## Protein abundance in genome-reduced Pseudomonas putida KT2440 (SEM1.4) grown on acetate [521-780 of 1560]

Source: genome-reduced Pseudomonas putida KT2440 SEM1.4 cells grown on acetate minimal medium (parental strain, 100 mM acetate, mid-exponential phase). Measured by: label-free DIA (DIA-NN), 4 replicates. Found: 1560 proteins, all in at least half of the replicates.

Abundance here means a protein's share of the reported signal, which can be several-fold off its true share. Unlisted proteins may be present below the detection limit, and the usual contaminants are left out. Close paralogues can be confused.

{"gene": "fadD", "name": "Long-chain-fatty-acid-CoA ligase", "amount (ppm)": 240}
{"gene": "PP_1752", "name": "Polyphosphate kinase-2-related domain-containing protein", "amount (ppm)": 240}
{"gene": "accC-2", "name": "Acetyl-CoA carboxylase, biotin carboxylase", "amount (ppm)": 230}
{"gene": "uvrA", "name": "UvrABC system protein A", "amount (ppm)": 230}
{"gene": "petB", "name": "Cytochrome b", "amount (ppm)": 230}
{"gene": "PP_1832", "name": "1,2-dihydroxy-3-keto-5-methylthiopentene dioxygenase", "amount (ppm)": 230}
{"gene": "aroB", "name": "3-dehydroquinate synthase", "amount (ppm)": 230}
{"gene": "ssb", "name": "Single-stranded DNA-binding protein", "amount (ppm)": 230}
{"gene": "minD", "name": "Site-determining protein", "amount (ppm)": 230}
{"gene": "ohr", "name": "Organic hydroperoxide resistance protein", "amount (ppm)": 230}
{"gene": "PP_5353", "name": "Tim44-like domain-containing protein", "amount (ppm)": 230}
{"gene": "cafA", "name": "Cytoplasmic axial filament protein", "amount (ppm)": 230}
{"gene": "nadC", "name": "Nicotinate-nucleotide pyrophosphorylase", "amount (ppm)": 230}
{"gene": "PP_3765", "name": "Transcriptional regulator MvaT, P16 subunit, putative", "amount (ppm)": 230}
{"gene": "PP_0953", "name": "ABC transporter, ATP-binding protein, putative", "amount (ppm)": 230}
{"gene": "hisB", "name": "Imidazoleglycerol-phosphate dehydratase", "amount (ppm)": 230}
{"gene": "opgG", "name": "Glucans biosynthesis protein G", "amount (ppm)": 230}
{"gene": "PP_1068", "name": "Amino acid ABC transporter, ATP-binding protein", "amount (ppm)": 230}
{"gene": "hscA", "name": "Chaperone protein HscA homolog", "amount (ppm)": 220}
{"gene": "mutS", "name": "DNA mismatch repair protein MutS", "amount (ppm)": 220}
{"gene": "ihfA", "name": "Integration host factor subunit alpha", "amount (ppm)": 220}
{"gene": "ccoO-1", "name": "Cytochrome c oxidase, cbb3-type, subunit II", "amount (ppm)": 220}
{"gene": "acnA", "name": "Aconitate hydratase", "amount (ppm)": 220}
{"gene": "rpoS", "name": "RNA polymerase sigma factor RpoS", "amount (ppm)": 220}
{"gene": "greA", "name": "Transcription elongation factor GreA", "amount (ppm)": 220}
{"gene": "trpC", "name": "Indole-3-glycerol phosphate synthase", "amount (ppm)": 220}
{"gene": "PP_1720", "name": "Alcohol dehydrogenase, zinc-containing", "amount (ppm)": 220}
{"gene": "PP_5187", "name": "Thiamine triphosphatase", "amount (ppm)": 220}
{"gene": "nuoL", "name": "NADH dehydrogenase I, L subunit", "amount (ppm)": 220}
{"gene": "PP_2337", "name": "Aconitate isomerase", "amount (ppm)": 220}
{"gene": "dacB", "name": "D-alanyl-D-alanine carboxypeptidase", "amount (ppm)": 220}
{"gene": "PP_0957", "name": "Arabinose 5-phosphate isomerase", "amount (ppm)": 210}
{"gene": "murE", "name": "UDP-N-acetylmuramoyl-L-alanyl-D-glutamate--2,6-diaminopimelate ligase", "amount (ppm)": 210}
{"gene": "PP_5055", "name": "Rhodanese domain protein", "amount (ppm)": 210}
{"gene": "cysS", "name": "Cysteine--tRNA ligase", "amount (ppm)": 210}
{"gene": "PP_2152", "name": "Glycerophosphoryl diester phosphodiesterase, putative", "amount (ppm)": 210}
{"gene": "panC", "name": "Pantothenate synthetase", "amount (ppm)": 210}
{"gene": "PP_0640", "name": "ATPase AAA-type core domain-containing protein", "amount (ppm)": 210}
{"gene": "dcd", "name": "dCTP deaminase", "amount (ppm)": 210}
{"gene": "PP_4862", "name": "Oxidoreductase, short chain dehydrogenase/reductase family", "amount (ppm)": 210}
{"gene": "ompR-1", "name": "DNA-binding response regulator OmpR", "amount (ppm)": 210}
{"gene": "PP_4798", "name": "Membrane-bound lytic murein transglycosylase, putative", "amount (ppm)": 210}
{"gene": "PP_1069", "name": "Amino acid ABC transporter, permease protein", "amount (ppm)": 200}
{"gene": "rpoN", "name": "RNA polymerase sigma-54 factor", "amount (ppm)": 200}
{"gene": "PP_3620", "name": "Cofactor of beta-methylthiolation of ribosomal protein S12", "amount (ppm)": 200}
{"gene": "hslV", "name": "ATP-dependent protease subunit HslV", "amount (ppm)": 200}
{"gene": "PP_3186", "name": "Transcriptional activator, putative", "amount (ppm)": 200}
{"gene": "lipA", "name": "Lipoyl synthase", "amount (ppm)": 200}
{"gene": "dxs", "name": "1-deoxy-D-xylulose-5-phosphate synthase", "amount (ppm)": 200}
{"gene": "gcd", "name": "Glucose dehydrogenase (Pyrroloquinoline-quinone)", "amount (ppm)": 200}
{"gene": "PP_1314", "name": "Oxidoreductase, aldo/keto reductase family", "amount (ppm)": 200}
{"gene": "algP", "name": "Alginate regulatory protein AlgP", "amount (ppm)": 200}
{"gene": "PP_2370", "name": "DUF934 domain-containing protein", "amount (ppm)": 200}
{"gene": "gcvT-1", "name": "Aminomethyltransferase", "amount (ppm)": 200}
{"gene": "dnaA", "name": "Chromosomal replication initiator protein DnaA", "amount (ppm)": 200}
{"gene": "coaBC", "name": "Phosphopantothenoylcysteine decarboxylase/phosphopantothenate--cysteine ligase", "amount (ppm)": 200}
{"gene": "PP_1081", "name": "Glutaredoxin", "amount (ppm)": 200}
{"gene": "ttg2D", "name": "Toluene-tolerance protein", "amount (ppm)": 190}
{"gene": "PP_4789", "name": "Metal ion transporter, putative", "amount (ppm)": 190}
{"gene": "PP_1389", "name": "Oxaloacetate decarboxylase", "amount (ppm)": 190}
{"gene": "tgt", "name": "Queuine tRNA-ribosyltransferase", "amount (ppm)": 190}
{"gene": "glgP", "name": "Alpha-1,4 glucan phosphorylase", "amount (ppm)": 190}
{"gene": "PP_0227", "name": "Cysteine ABC transporter, periplasmic cysteine-binding protein, putative", "amount (ppm)": 190}
{"gene": "fabZ", "name": "3-hydroxyacyl-[acyl-carrier-protein] dehydratase FabZ", "amount (ppm)": 190}
{"gene": "PP_1488", "name": "Methyl-accepting chemotaxis transducer", "amount (ppm)": 190}
{"gene": "PP_0799", "name": "Porin, putative", "amount (ppm)": 190}
{"gene": "PP_1616", "name": "D-isomer specific 2-hydroxyacid dehydrogenase family protein", "amount (ppm)": 190}
{"gene": "PP_3783", "name": "Syringomycin biosynthesis enzyme 2", "amount (ppm)": 190}
{"gene": "cspD", "name": "Cold-shock protein CspD", "amount (ppm)": 190}
{"gene": "oadA", "name": "Oxaloacetate decarboxylase, alpha subunit", "amount (ppm)": 190}
{"gene": "PP_3145", "name": "DUF3313 domain-containing protein", "amount (ppm)": 190}
{"gene": "tolQ", "name": "Biopolymer transport protein TolQ", "amount (ppm)": 190}
{"gene": "PP_3106", "name": "Uncharacterized protein", "amount (ppm)": 180}
{"gene": "hslO", "name": "33 kDa chaperonin", "amount (ppm)": 180}
{"gene": "pyrE", "name": "Orotate phosphoribosyltransferase", "amount (ppm)": 180}
{"gene": "proC-2", "name": "Pyrroline-5-carboxylate reductase", "amount (ppm)": 180}
{"gene": "slyD", "name": "Peptidyl-prolyl cis-trans isomerase", "amount (ppm)": 180}
{"gene": "PP_5295", "name": "YicC family protein", "amount (ppm)": 180}
{"gene": "fabF", "name": "3-oxoacyl-[acyl-carrier-protein] synthase 2", "amount (ppm)": 180}
{"gene": "PP_5184", "name": "Glutamine synthetase, putative", "amount (ppm)": 180}
{"gene": "PP_2052", "name": "Hydrolase, haloacid dehalogenase-like family", "amount (ppm)": 180}
{"gene": "PP_3107", "name": "DUF1795 domain-containing protein", "amount (ppm)": 180}
{"gene": "PP_5304", "name": "Lipoprotein, putative", "amount (ppm)": 180}
{"gene": "hisA", "name": "1-(5-phosphoribosyl)-5-[(5-phosphoribosylamino)methylideneamino] imidazole-4-carboxamide isomerase", "amount (ppm)": 180}
{"gene": "putA", "name": "Bifunctional protein PutA", "amount (ppm)": 170}
{"gene": "PP_1908", "name": "Peptidase, putative", "amount (ppm)": 170}
{"gene": "PP_3097", "name": "Type VI secretion system baseplate subunit TssF", "amount (ppm)": 170}
{"gene": "ndh", "name": "NADH dehydrogenase", "amount (ppm)": 170}
{"gene": "PP_2182", "name": "ProQ/FinO domain-containing protein", "amount (ppm)": 170}
{"gene": "PP_3693", "name": "Transcriptional regulator MvaT, P16 subunit, putative", "amount (ppm)": 170}
{"gene": "ttgA", "name": "Probable efflux pump periplasmic linker TtgA", "amount (ppm)": 170}
{"gene": "PP_2867", "name": "Pyridine nucleotide-disulphide oxidoreductase family protein", "amount (ppm)": 170}
{"gene": "ppiC-2", "name": "Peptidyl-prolyl cis-trans isomerase C", "amount (ppm)": 170}
{"gene": "lepB", "name": "Signal peptidase I", "amount (ppm)": 170}
{"gene": "PP_1322", "name": "Lipoprotein, putative", "amount (ppm)": 170}
{"gene": "PP_3957", "name": "Choline/carnitine/betaine transporter family protein", "amount (ppm)": 170}
{"gene": "PP_2331", "name": "Inactive transglutaminase fused to 7 transmembrane helices", "amount (ppm)": 170}
{"gene": "lpd3", "name": "Dihydrolipoyl dehydrogenase", "amount (ppm)": 160}
{"gene": "PP_4720", "name": "RNA binding protein", "amount (ppm)": 160}
{"gene": "PP_3443", "name": "Glyceraldehyde-3-phosphate dehydrogenase, putative", "amount (ppm)": 160}
{"gene": "PP_5311", "name": "Signal transduction protein", "amount (ppm)": 160}
{"gene": "PP_1756", "name": "DUF2059 domain-containing protein", "amount (ppm)": 160}
{"gene": "rsmI", "name": "Ribosomal RNA small subunit methyltransferase I", "amount (ppm)": 160}
{"gene": "cmpX", "name": "CmpX protein", "amount (ppm)": 160}
{"gene": "PP_5127", "name": "Ribosomal RNA large subunit methyltransferase I", "amount (ppm)": 160}
{"gene": "apeB", "name": "Probable M18 family aminopeptidase 2", "amount (ppm)": 160}
{"gene": "glxR", "name": "2-hydroxy-3-oxopropionate reductase", "amount (ppm)": 160}
{"gene": "cstA", "name": "Carbon starvation protein CstA", "amount (ppm)": 160}
{"gene": "PP_3649", "name": "Transcriptional regulator, GntR family", "amount (ppm)": 160}
{"gene": "tpiA", "name": "Triosephosphate isomerase", "amount (ppm)": 160}
{"gene": "PP_4881", "name": "Iron ABC transporter, periplasmic iron-binding protein, putative", "amount (ppm)": 160}
{"gene": "PP_1423", "name": "tRNA-modifying protein YgfZ", "amount (ppm)": 160}
{"gene": "PP_5267", "name": "Cytochrome c5", "amount (ppm)": 160}
{"gene": "PP_4283", "name": "Transcriptional regulator, GntR family", "amount (ppm)": 160}
{"gene": "rpmE", "name": "Large ribosomal subunit protein bL31", "amount (ppm)": 160}
{"gene": "spoT", "name": "Guanosine-3',5'-bis(Diphosphate) 3'-pyrophosphohydrolase", "amount (ppm)": 150}
{"gene": "parE", "name": "DNA topoisomerase 4 subunit B", "amount (ppm)": 150}
{"gene": "PP_3761", "name": "Sensor histidine kinase/response regulator", "amount (ppm)": 150}
{"gene": "cobW", "name": "Cobalamin biosynthesis protein CobW", "amount (ppm)": 150}
{"gene": "tldD", "name": "TldD protein", "amount (ppm)": 150}
{"gene": "iscU", "name": "Iron-sulfur cluster assembly scaffold protein IscU", "amount (ppm)": 150}
{"gene": "chrR", "name": "Quinone reductase", "amount (ppm)": 150}
{"gene": "argA", "name": "Amino-acid acetyltransferase", "amount (ppm)": 150}
{"gene": "PP_2432", "name": "Oxygen-insensitive NAD(P)H nitroreductase", "amount (ppm)": 150}
{"gene": "PP_5112", "name": "Zinc protease, putative", "amount (ppm)": 150}
{"gene": "PP_5183", "name": "Glutamine synthetase, putative", "amount (ppm)": 150}
{"gene": "PP_4486", "name": "Basic amino acid ABC transporter, periplasmic basic amino acid-binding protein", "amount (ppm)": 150}
{"gene": "PP_4834", "name": "SPFH domain/Band 7 family protein", "amount (ppm)": 150}
{"gene": "hemE", "name": "Uroporphyrinogen decarboxylase", "amount (ppm)": 150}
{"gene": "PP_1111", "name": "Synthetase, putative", "amount (ppm)": 150}
{"gene": "mmsA-2", "name": "Methylmalonate semialdehyde dehydrogenase", "amount (ppm)": 150}
{"gene": "rmlD", "name": "dTDP-4-dehydrorhamnose reductase", "amount (ppm)": 150}
{"gene": "PP_2442", "name": "UPF0502 protein PP_2442", "amount (ppm)": 150}
{"gene": "pyrR", "name": "Transcriptional regulator PyrR", "amount (ppm)": 150}
{"gene": "PP_4588", "name": "Nitroreductase family protein", "amount (ppm)": 150}
{"gene": "glgX", "name": "Glycogen operon protein GlgX homolog", "amount (ppm)": 150}
{"gene": "omlA", "name": "Outer membrane protein assembly factor BamE", "amount (ppm)": 150}
{"gene": "PP_4696", "name": "Nitrogen regulation protein NR(I)", "amount (ppm)": 150}
{"gene": "pfrA", "name": "Transcriptional regulator PfrA", "amount (ppm)": 150}
{"gene": "PP_2364", "name": "Peptidase M14 domain-containing protein", "amount (ppm)": 150}
{"gene": "PP_3504", "name": "DUF1652 domain-containing protein", "amount (ppm)": 140}
{"gene": "crp", "name": "Catabolite gene activator Crp", "amount (ppm)": 140}
{"gene": "betB", "name": "Betaine aldehyde dehydrogenase", "amount (ppm)": 140}
{"gene": "gcvH2", "name": "Glycine cleavage system H protein 2", "amount (ppm)": 140}
{"gene": "tal", "name": "Transaldolase", "amount (ppm)": 140}
{"gene": "ilvA-2", "name": "L-threonine dehydratase", "amount (ppm)": 140}
{"gene": "mnmG", "name": "tRNA uridine 5-carboxymethylaminomethyl modification enzyme MnmG", "amount (ppm)": 140}
{"gene": "PP_4919", "name": "MutT/nudix family protein", "amount (ppm)": 140}
{"gene": "hisH", "name": "Imidazole glycerol phosphate synthase subunit HisH", "amount (ppm)": 140}
{"gene": "kdsA2/kdsA1", "name": "2-dehydro-3-deoxyphosphooctonate aldolase 2", "amount (ppm)": 140}
{"gene": "pcaB", "name": "3-carboxy-cis,cis-muconate cycloisomerase", "amount (ppm)": 140}
{"gene": "rbfA", "name": "Ribosome-binding factor A", "amount (ppm)": 140}
{"gene": "PP_1646", "name": "Thioredoxin, putative", "amount (ppm)": 140}
{"gene": "PP_5118", "name": "Thiosulfate sulfurtransferase, putative", "amount (ppm)": 140}
{"gene": "PP_0949", "name": "Nucleotide-binding protein PP_0949", "amount (ppm)": 140}
{"gene": "PP_0482", "name": "Ferroxidase", "amount (ppm)": 140}
{"gene": "ubiG", "name": "Ubiquinone biosynthesis O-methyltransferase", "amount (ppm)": 140}
{"gene": "bioB", "name": "Biotin synthase", "amount (ppm)": 140}
{"gene": "PP_0596", "name": "Beta-alanine--pyruvate transaminase", "amount (ppm)": 140}
{"gene": "nagZ", "name": "Beta-hexosaminidase", "amount (ppm)": 140}
{"gene": "mnmA", "name": "tRNA-specific 2-thiouridylase MnmA", "amount (ppm)": 140}
{"gene": "ppnP", "name": "Pyrimidine/purine nucleoside phosphorylase", "amount (ppm)": 140}
{"gene": "nadB", "name": "L-aspartate oxidase", "amount (ppm)": 140}
{"gene": "PP_0541", "name": "Acetyltransferase, GNAT family", "amount (ppm)": 140}
{"gene": "pntB", "name": "NAD(P) transhydrogenase subunit beta", "amount (ppm)": 140}
{"gene": "dnaX", "name": "DNA polymerase III, gamma and tau subunits", "amount (ppm)": 140}
{"gene": "PP_4198", "name": "OmpA family protein", "amount (ppm)": 140}
{"gene": "gloA", "name": "Lactoylglutathione lyase", "amount (ppm)": 140}
{"gene": "PP_1070", "name": "Amino acid ABC transporter, permease protein", "amount (ppm)": 130}
{"gene": "PP_1481", "name": "Betaine aldehyde dehydrogenase, putative", "amount (ppm)": 130}
{"gene": "PP_1236", "name": "Glycine cleavage system transcriptional repressor, putative", "amount (ppm)": 130}
{"gene": "PP_0017", "name": "Transcriptional regulator MvaT, P16 subunit, putative", "amount (ppm)": 130}
{"gene": "oprG", "name": "Outer membrane protein OprG", "amount (ppm)": 130}
{"gene": "PP_1794", "name": "DUF4214 domain-containing protein", "amount (ppm)": 130}
{"gene": "phaJ1", "name": "Enoyl-CoA hydratase, R-specific", "amount (ppm)": 130}
{"gene": "PP_5201", "name": "UPF0149 protein PP_5201", "amount (ppm)": 130}
{"gene": "panB", "name": "3-methyl-2-oxobutanoate hydroxymethyltransferase", "amount (ppm)": 130}
{"gene": "PP_4911", "name": "ABC-type transport auxiliary lipoprotein component domain-containing protein", "amount (ppm)": 130}
{"gene": "folE1", "name": "GTP cyclohydrolase 1 1", "amount (ppm)": 130}
{"gene": "xpt", "name": "Xanthine phosphoribosyltransferase", "amount (ppm)": 130}
{"gene": "PP_4802", "name": "UPF0250 protein PP_4802", "amount (ppm)": 130}
{"gene": "PP_3742", "name": "Glutathione S-transferase family protein", "amount (ppm)": 130}
{"gene": "ttg2A", "name": "Toluene tolerance ABC efflux transporter, ATP-binding protein", "amount (ppm)": 130}
{"gene": "PP_2238", "name": "Peptidase, M24 family protein", "amount (ppm)": 130}
{"gene": "PP_3603", "name": "Transcriptional regulator, GntR family", "amount (ppm)": 130}
{"gene": "PP_4760", "name": "Alcohol dehydrogenase, zinc-containing", "amount (ppm)": 130}
{"gene": "PP_1261", "name": "D-isomer specific 2-hydroxyacid dehydrogenase family protein", "amount (ppm)": 130}
{"gene": "PP_0711", "name": "Hydrolase, isochorismatase family", "amount (ppm)": 130}
{"gene": "lpxA", "name": "Acyl-[acyl-carrier-protein]--UDP-N-acetylglucosamine O-acyltransferase", "amount (ppm)": 130}
{"gene": "PP_4937", "name": "Toluene tolerance protein", "amount (ppm)": 130}
{"gene": "cysG", "name": "Siroheme synthase", "amount (ppm)": 130}
{"gene": "PP_1695", "name": "Sodium-solute symporter/sensory box histidine kinase/response regulator, putative", "amount (ppm)": 130}
{"gene": "uvrD", "name": "DNA helicase", "amount (ppm)": 130}
{"gene": "PP_3922", "name": "SohB protein, peptidase U7 family", "amount (ppm)": 130}
{"gene": "pcnB", "name": "Poly(A) polymerase I", "amount (ppm)": 130}
{"gene": "def1", "name": "Peptide deformylase 1", "amount (ppm)": 130}
{"gene": "pip", "name": "Proline iminopeptidase", "amount (ppm)": 130}
{"gene": "thiD", "name": "Phosphomethylpyrimidine kinase", "amount (ppm)": 120}
{"gene": "mscL", "name": "Large-conductance mechanosensitive channel", "amount (ppm)": 120}
{"gene": "gnd", "name": "6-phosphogluconate dehydrogenase", "amount (ppm)": 120}
{"gene": "ccoO-2", "name": "Cytochrome c oxidase, cbb3-type, subunit II", "amount (ppm)": 120}
{"gene": "ibpA", "name": "Heat-shock protein IbpA", "amount (ppm)": 120}
{"gene": "PP_1302", "name": "GTP cyclohydrolase 1 type 2 homolog", "amount (ppm)": 120}
{"gene": "mmsB", "name": "3-hydroxyisobutyrate dehydrogenase", "amount (ppm)": 120}
{"gene": "PP_0893", "name": "ThiJ/PfpI family protein", "amount (ppm)": 120}
{"gene": "PP_1895", "name": "ABC transporter, ATP-binding protein", "amount (ppm)": 120}
{"gene": "moaB-1", "name": "Molybdenum cofactor biosynthesis protein B", "amount (ppm)": 120}
{"gene": "PP_1347", "name": "Glutathione S-transferase family protein", "amount (ppm)": 120}
{"gene": "PP_3496", "name": "Endoribonuclease L-PSP", "amount (ppm)": 120}
{"gene": "PP_0759", "name": "Peptidase M48 domain-containing protein", "amount (ppm)": 120}
{"gene": "cpoB", "name": "Cell division coordinator CpoB", "amount (ppm)": 120}
{"gene": "PP_0956", "name": "Phosphatase, YrbI family", "amount (ppm)": 120}
{"gene": "algC", "name": "Phosphomannomutase/phosphoglucomutase", "amount (ppm)": 120}
{"gene": "PP_4517", "name": "YecA family protein", "amount (ppm)": 120}
{"gene": "crc", "name": "Catabolite repression control protein", "amount (ppm)": 120}
{"gene": "PP_4260", "name": "FixH family protein", "amount (ppm)": 120}
{"gene": "ydiJ", "name": "D-2-hydroxyglutarate dehydrogenase", "amount (ppm)": 110}
{"gene": "nusB", "name": "Transcription antitermination protein NusB", "amount (ppm)": 110}
{"gene": "secF", "name": "Protein-export membrane protein SecF", "amount (ppm)": 110}
{"gene": "ispH", "name": "4-hydroxy-3-methylbut-2-enyl diphosphate reductase", "amount (ppm)": 110}
{"gene": "PP_3754", "name": "Beta-ketothiolase", "amount (ppm)": 110}
{"gene": "PP_0925", "name": "Acyl-CoA dehydrogenase", "amount (ppm)": 110}
{"gene": "metR-1", "name": "Transcriptional activator MetR", "amount (ppm)": 110}
{"gene": "exbB", "name": "Ferric siderophore transport system protein ExbB", "amount (ppm)": 110}
{"gene": "mupP", "name": "N-acetylmuramic acid 6-phosphate phosphatase", "amount (ppm)": 110}
{"gene": "dbpA", "name": "ATP-dependent RNA helicase DbpA", "amount (ppm)": 110}
{"gene": "era", "name": "GTPase Era", "amount (ppm)": 110}
{"gene": "PP_0183", "name": "Glutathione S-transferase family protein", "amount (ppm)": 110}
{"gene": "prfC", "name": "Peptide chain release factor 3", "amount (ppm)": 110}
{"gene": "PP_1134", "name": "FAD-dependent protein C-terminal domain-containing protein", "amount (ppm)": 110}
{"gene": "pqqC", "name": "Pyrroloquinoline-quinone synthase", "amount (ppm)": 110}
{"gene": "braC", "name": "Branched-chain amino acid ABC transporter, periplasmic amino acid-binding protein", "amount (ppm)": 110}
{"gene": "trhO", "name": "tRNA uridine(34) hydroxylase", "amount (ppm)": 110}
{"gene": "PP_4639", "name": "CobW/P47K family protein", "amount (ppm)": 110}
{"gene": "PP_4554", "name": "Activator of Hsp90 ATPase homologue 1/2-like C-terminal domain-containing protein", "amount (ppm)": 110}
{"gene": "PP_3611", "name": "Uncharacterized protein", "amount (ppm)": 110}
{"gene": "nuoM", "name": "NADH dehydrogenase I, M subunit", "amount (ppm)": 110}
{"gene": "pyrF", "name": "Orotidine 5'-phosphate decarboxylase", "amount (ppm)": 110}
{"gene": "PP_1743", "name": "Sodium:solute symporter family protein", "amount (ppm)": 110}
{"gene": "PP_5283", "name": "Periplasmic dipeptide-binding protein, putative", "amount (ppm)": 110}
{"gene": "PP_0396", "name": "UPF0229 protein PP_0396", "amount (ppm)": 110}
{"gene": "PP_2187", "name": "Universal stress protein family", "amount (ppm)": 110}
{"gene": "upp", "name": "Uracil phosphoribosyltransferase", "amount (ppm)": 110}
{"gene": "ddlB", "name": "D-alanine--D-alanine ligase B", "amount (ppm)": 110}
{"gene": "hflX", "name": "GTPase HflX", "amount (ppm)": 110}
{"gene": "ubiD", "name": "3-octaprenyl-4-hydroxybenzoate carboxy-lyase", "amount (ppm)": 110}
{"gene": "PP_4910", "name": "Histidine kinase", "amount (ppm)": 110}
{"gene": "PP_0395", "name": "Type IV piliation protein", "amount (ppm)": 100}
{"gene": "PP_4054", "name": "DUF2934 domain-containing protein", "amount (ppm)": 100}
{"gene": "trkA", "name": "Potassium uptake protein TrkA", "amount (ppm)": 100}
{"gene": "PP_3248", "name": "Dyp-type peroxidase family protein", "amount (ppm)": 100}
{"gene": "PP_3157", "name": "Inositol monophosphatase family protein", "amount (ppm)": 100}
{"gene": "PP_0228", "name": "Serine acetyltransferase", "amount (ppm)": 100}
{"gene": "PP_1143", "name": "3-hydroxyisobutyrate dehydrogenase family protein", "amount (ppm)": 100}
{"gene": "PP_4923", "name": "Outer membrane efflux protein", "amount (ppm)": 100}
{"gene": "atpB", "name": "ATP synthase subunit a", "amount (ppm)": 100}
{"gene": "murC", "name": "UDP-N-acetylmuramate--L-alanine ligase", "amount (ppm)": 100}
{"gene": "PP_2487", "name": "Aldehyde dehydrogenase family protein", "amount (ppm)": 99}
{"gene": "ttgC", "name": "Probable efflux pump outer membrane protein TtgC", "amount (ppm)": 99}
{"gene": "vacJ", "name": "VacJ lipoprotein", "amount (ppm)": 98}